== Proteins of human SH-SY5Y neuroblastoma cells infected with Trypanosoma cruzi after mock transfection (rows 1–203 of 814) ==

SH-SY5Y is a human neuroblastoma cell line often used as a neuronal model. Here the cells were exposed twice to the transfection reagent Lipofectamine RNAiMAX without siRNA, infected with Trypanosoma cruzi trypomastigotes (Y strain), which cause Chagas disease, and lysed whole about two days after infection. The lysate contains both host and parasite proteins, but only human proteins are listed.

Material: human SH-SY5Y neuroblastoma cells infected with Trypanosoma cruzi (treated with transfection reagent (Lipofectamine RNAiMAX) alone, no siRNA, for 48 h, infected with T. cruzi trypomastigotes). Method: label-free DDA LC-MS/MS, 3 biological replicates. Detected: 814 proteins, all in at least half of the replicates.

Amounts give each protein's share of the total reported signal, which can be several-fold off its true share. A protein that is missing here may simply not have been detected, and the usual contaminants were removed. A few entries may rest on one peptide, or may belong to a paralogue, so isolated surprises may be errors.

ACTB (Actin, cytoplasmic 1): 79000 ppm; TUBB (Tubulin beta chain): 59000 ppm; GAPDH (Glyceraldehyde-3-phosphate dehydrogenase): 44000 ppm; TUBA1A (Tubulin alpha-1A chain): 30000 ppm; VIM (Vimentin): 26000 ppm; ENO1 (Alpha-enolase): 26000 ppm; EEF1A1 (Elongation factor 1-alpha 1): 25000 ppm; PKM (Pyruvate kinase PKM): 21000 ppm; HSP90AB1 (Heat shock protein HSP 90-beta): 21000 ppm; HSPA8 (Heat shock cognate 71 kDa protein): 17000 ppm; ANXA2 (Annexin A2): 17000 ppm; PPIA (Peptidyl-prolyl cis-trans isomerase A): 16000 ppm; LDHA (L-lactate dehydrogenase A chain): 14000 ppm; TPI1 (Triosephosphate isomerase): 13000 ppm; CFL1 (Cofilin-1): 12000 ppm; EEF2 (Elongation factor 2): 12000 ppm.
LDHB (L-lactate dehydrogenase B chain): 9900 ppm; TUBB4B (Tubulin beta-4B chain): 9600 ppm; MYH9 (Myosin-9): 9400 ppm; PFN1 (Profilin-1): 9000 ppm; ATP5F1B (ATP synthase F(1) complex subunit beta, mitochondrial): 8800 ppm; HSPD1 (60 kDa heat shock protein, mitochondrial): 8500 ppm; H4C1 (Histone H4): 8200 ppm; HSPA5 (Endoplasmic reticulum chaperone BiP): 7700 ppm; PGK1 (Phosphoglycerate kinase 1): 7600 ppm; H2BC12 (Histone H2B type 1-K): 7400 ppm; H2AC18 (Histone H2A type 2-A): 7100 ppm; ALDOA (Fructose-bisphosphate aldolase A): 6300 ppm; EIF4A1 (Eukaryotic initiation factor 4A-I): 6100 ppm; TMSB10 (Thymosin beta-10): 6100 ppm; HNRNPA2B1 (Heterogeneous nuclear ribonucleoproteins A2/B1): 6000 ppm; CLTC (Clathrin heavy chain 1): 5800 ppm.
PRDX1 (Peroxiredoxin-1): 5600 ppm; HNRNPM (Heterogeneous nuclear ribonucleoprotein M): 5100 ppm; PDIA3 (Protein disulfide-isomerase A3): 5100 ppm; NPM1 (Nucleophosmin): 5000 ppm; MIF (Macrophage migration inhibitory factor): 4900 ppm; UBA1 (Ubiquitin-like modifier-activating enzyme 1): 4800 ppm; RPSA (Small ribosomal subunit protein uS2): 4500 ppm; HNRNPU (Heterogeneous nuclear ribonucleoprotein U): 4200 ppm; TUBB3 (Tubulin beta-3 chain): 4100 ppm; PLEC (Plectin): 4000 ppm; MYL6 (Myosin light polypeptide 6): 4000 ppm; LGALS1 (Galectin-1): 3900 ppm; TKT (Transketolase): 3900 ppm; YWHAZ (14-3-3 protein zeta/delta): 3800 ppm; RAN (GTP-binding nuclear protein Ran): 3800 ppm; FLNA (Filamin-A): 3800 ppm.
AHNAK (Neuroblast differentiation-associated protein AHNAK): 3800 ppm; TUBA4A (Tubulin alpha-4A chain): 3700 ppm; H1-5 (Histone H1.5): 3700 ppm; TAGLN2 (Transgelin-2): 3700 ppm; GSTP1 (Glutathione S-transferase P): 3700 ppm; TMSB4X (Thymosin beta-4): 3600 ppm; CCT8 (T-complex protein 1 subunit theta): 3600 ppm; EEF1G (Elongation factor 1-gamma): 3500 ppm; LMNA (Prelamin-A/C): 3500 ppm; ATP5F1A (ATP synthase F(1) complex subunit alpha, mitochondrial): 3400 ppm; GPI (Glucose-6-phosphate isomerase): 3400 ppm; RPS3 (Small ribosomal subunit protein uS3): 3400 ppm; EEF1D (Elongation factor 1-delta): 3400 ppm; HSP90B1 (Endoplasmin): 3300 ppm; HNRNPC (Heterogeneous nuclear ribonucleoproteins C1/C2): 3200 ppm; VCP (Transitional endoplasmic reticulum ATPase): 3200 ppm.
PGAM1 (Phosphoglycerate mutase 1): 3000 ppm; HNRNPK (Heterogeneous nuclear ribonucleoprotein K): 3000 ppm; RPS8 (Small ribosomal subunit protein eS8): 2800 ppm; CLIC1 (Chloride intracellular channel protein 1): 2700 ppm; RPLP1 (Large ribosomal subunit protein P1): 2600 ppm; CAPZA1 (F-actin-capping protein subunit alpha-1): 2600 ppm; HSP90AA1 (Heat shock protein HSP 90-alpha): 2500 ppm; RPS25 (Small ribosomal subunit protein eS25): 2400 ppm; PHB1 (Prohibitin 1): 2400 ppm; CCT3 (T-complex protein 1 subunit gamma): 2300 ppm; HSPA1B (Heat shock 70 kDa protein 1B): 2300 ppm; CALM3 (Calmodulin-3): 2300 ppm; YWHAE (14-3-3 protein epsilon): 2200 ppm; AHCY (Adenosylhomocysteinase): 2200 ppm; RPL11 (Large ribosomal subunit protein uL5): 2200 ppm; PCBP1 (Poly(rC)-binding protein 1): 2100 ppm.
XRCC6 (X-ray repair cross-complementing protein 6): 2100 ppm; STMN1 (Stathmin): 2100 ppm; ACTG1 (Actin, cytoplasmic 2): 2100 ppm; RPL7A (Large ribosomal subunit protein eL8): 2100 ppm; RPS2 (Small ribosomal subunit protein uS5): 2100 ppm; SFPQ (Splicing factor, proline- and glutamine-rich): 2100 ppm; RPL12 (Large ribosomal subunit protein uL11): 2100 ppm; PCNA (Proliferating cell nuclear antigen): 2000 ppm; KRT18 (Keratin, type I cytoskeletal 18): 2000 ppm; HSPA9 (Stress-70 protein, mitochondrial): 1900 ppm; PTMA (Prothymosin alpha): 1900 ppm; RPL7 (Large ribosomal subunit protein uL30): 1900 ppm; RPLP0 (Large ribosomal subunit protein uL10): 1900 ppm; SLC3A2 (Amino acid transporter heavy chain SLC3A2): 1900 ppm; RPS7 (Small ribosomal subunit protein eS7): 1900 ppm; MSN (Moesin): 1900 ppm.
HSPE1 (10 kDa heat shock protein, mitochondrial): 1900 ppm; TCP1 (T-complex protein 1 subunit alpha): 1900 ppm; MDH1 (Malate dehydrogenase, cytoplasmic): 1900 ppm; TUBB6 (Tubulin beta-6 chain): 1900 ppm; RACK1 (Small ribosomal subunit protein RACK1): 1800 ppm; H1-4 (Histone H1.4): 1800 ppm; YWHAB (14-3-3 protein beta/alpha): 1700 ppm; FSCN1 (Fascin): 1700 ppm; EIF5A (Eukaryotic translation initiation factor 5A-1): 1700 ppm; RPL4 (Large ribosomal subunit protein uL4): 1700 ppm; TRIM4 (E3 ubiquitin-protein ligase TRIM4): 1600 ppm; MDH2 (Malate dehydrogenase, mitochondrial): 1600 ppm; CCT4 (T-complex protein 1 subunit delta): 1600 ppm; RPS19 (Small ribosomal subunit protein eS19): 1600 ppm; TLN1 (Talin-1): 1600 ppm; PHB2 (Prohibitin-2): 1600 ppm.
RPS4X (Small ribosomal subunit protein eS4, X isoform): 1600 ppm; RPL3 (Large ribosomal subunit protein uL3): 1600 ppm; RPS14 (Small ribosomal subunit protein uS11): 1500 ppm; RPL14 (Large ribosomal subunit protein eL14): 1500 ppm; CCT2 (T-complex protein 1 subunit beta): 1500 ppm; ACLY (ATP-citrate synthase): 1500 ppm; TRIM28 (Transcription intermediary factor 1-beta): 1500 ppm; NONO (Non-POU domain-containing octamer-binding protein): 1400 ppm; PLIN3 (Perilipin-3): 1400 ppm; FLNB (Filamin-B): 1400 ppm; RAB1A (Ras-related protein Rab-1A): 1400 ppm; FASN (Fatty acid synthase): 1400 ppm; GDI2 (Rab GDP dissociation inhibitor beta): 1400 ppm; KRT8 (Keratin, type II cytoskeletal 8): 1400 ppm; PTMS (Parathymosin): 1400 ppm; HNRNPR (Heterogeneous nuclear ribonucleoprotein R): 1300 ppm.
MYL12B (Myosin regulatory light chain 12B): 1300 ppm; PCBP2 (Poly(rC)-binding protein 2): 1300 ppm; PADI2 (Protein-arginine deiminase type-2): 1300 ppm; ANXA1 (Annexin A1): 1300 ppm; KPNB1 (Importin subunit beta-1): 1200 ppm; PAICS (Bifunctional phosphoribosylaminoimidazole carboxylase/phosphoribosylaminoimidazole succinocarboxamide synthetase): 1200 ppm; TPM3 (Tropomyosin alpha-3 chain): 1200 ppm; ITGB1 (Integrin beta-1): 1200 ppm; PFKP (ATP-dependent 6-phosphofructokinase, platelet type): 1200 ppm; VAT1 (Synaptic vesicle membrane protein VAT-1 homolog): 1100 ppm; PDIA6 (Protein disulfide-isomerase A6): 1100 ppm; ACTN4 (Alpha-actinin-4): 1100 ppm; GANAB (Neutral alpha-glucosidase AB): 1100 ppm; RPL21 (Large ribosomal subunit protein eL21): 1100 ppm; WDR1 (WD repeat-containing protein 1): 1100 ppm; RPL22 (Large ribosomal subunit protein eL22): 1100 ppm.
PRDX6 (Peroxiredoxin-6): 1100 ppm; CD44 (CD44 antigen): 1100 ppm; RPL30 (Large ribosomal subunit protein eL30): 1100 ppm; RPL18 (Large ribosomal subunit protein eL18): 1100 ppm; TUBA1C (Tubulin alpha-1C chain): 1100 ppm; USP5 (Ubiquitin carboxyl-terminal hydrolase 5): 1100 ppm; KHSRP (Far upstream element-binding protein 2): 1000 ppm; HSPB1 (Heat shock protein beta-1): 1000 ppm; HSD17B10 (3-hydroxyacyl-CoA dehydrogenase type-2): 1000 ppm; FAU (Ubiquitin-like FUBI-ribosomal protein eS30 fusion protein): 1000 ppm; GOT2 (Aspartate aminotransferase, mitochondrial): 1000 ppm; EEF1B2 (Elongation factor 1-beta): 1000 ppm; ACTC1 (Actin, alpha cardiac muscle 1): 1000 ppm; RPLP2 (Large ribosomal subunit protein P2): 1000 ppm; DDX17 (Probable ATP-dependent RNA helicase DDX17): 990 ppm; RPL27A (Large ribosomal subunit protein uL15): 990 ppm.
RPS21 (Small ribosomal subunit protein eS21): 990 ppm; DHX9 (ATP-dependent RNA helicase A): 980 ppm; HSPH1 (Heat shock protein 105 kDa): 980 ppm; RPL15 (Large ribosomal subunit protein eL15): 970 ppm; RPS3A (Small ribosomal subunit protein eS1): 970 ppm; CAP1 (Adenylyl cyclase-associated protein 1): 960 ppm; RPL5 (Large ribosomal subunit protein uL18): 940 ppm; RPL23A (Large ribosomal subunit protein uL23): 940 ppm; PRDX5 (Peroxiredoxin-5, mitochondrial): 930 ppm; CTPS1 (CTP synthase 1): 920 ppm; RPS23 (Small ribosomal subunit protein uS12): 920 ppm; VDAC2 (Non-selective voltage-gated ion channel VDAC2): 910 ppm; ATIC (Bifunctional purine biosynthesis protein ATIC): 900 ppm; SNRPE (Small nuclear ribonucleoprotein E): 890 ppm; HSPA4 (Heat shock 70 kDa protein 4): 890 ppm; RBM3 (RNA-binding protein 3): 880 ppm.
PPP2R1A (Serine/threonine-protein phosphatase 2A 65 kDa regulatory subunit A alpha isoform): 870 ppm; RPS11 (Small ribosomal subunit protein uS17): 860 ppm; ACTR3 (Actin-related protein 3): 860 ppm; SNRPD3 (Small nuclear ribonucleoprotein Sm D3): 860 ppm; SARNP (SAP domain-containing ribonucleoprotein): 850 ppm; CCT6A (T-complex protein 1 subunit zeta): 840 ppm; ILF2 (Interleukin enhancer-binding factor 2): 830 ppm; RPL23 (Large ribosomal subunit protein uL14): 830 ppm; RPL24 (Large ribosomal subunit protein eL24): 830 ppm; CCT7 (T-complex protein 1 subunit eta): 830 ppm; ATP1A1 (Sodium/potassium-transporting ATPase subunit alpha-1): 830 ppm; YWHAQ (14-3-3 protein theta): 820 ppm; AKAP12 (A-kinase anchor protein 12): 810 ppm; SQOR (Sulfide:quinone oxidoreductase, mitochondrial): 810 ppm; RPS5 (Small ribosomal subunit protein uS7): 800 ppm; RPL28 (Large ribosomal subunit protein eL28): 790 ppm.
CAPZB (F-actin-capping protein subunit beta): 780 ppm; RPS16 (Small ribosomal subunit protein uS9): 770 ppm; RPS12 (Small ribosomal subunit protein eS12): 770 ppm; RPS18 (Small ribosomal subunit protein uS13): 760 ppm; JPT1 (Jupiter microtubule associated homolog 1): 760 ppm; DPYSL2 (Dihydropyrimidinase-related protein 2): 750 ppm; IQGAP1 (Ras GTPase-activating-like protein IQGAP1): 750 ppm; CNN2 (Calponin-2): 750 ppm; TARS1 (Threonine--tRNA ligase 1, cytoplasmic): 750 ppm; RPS24 (Small ribosomal subunit protein eS24): 750 ppm; SF3B3 (Splicing factor 3B subunit 3): 740 ppm.

The most abundant proteins are the usual mainstays of a cultured cell: actin, several tubulins, vimentin, glycolytic enzymes such as GAPDH, enolase, pyruvate kinase and lactate dehydrogenase, and chaperones including HSP90 and HSC70. Neuronal markers of this line, such as the beta-3 tubulin TUBB3 and DPYSL2 (CRMP2), are also detected.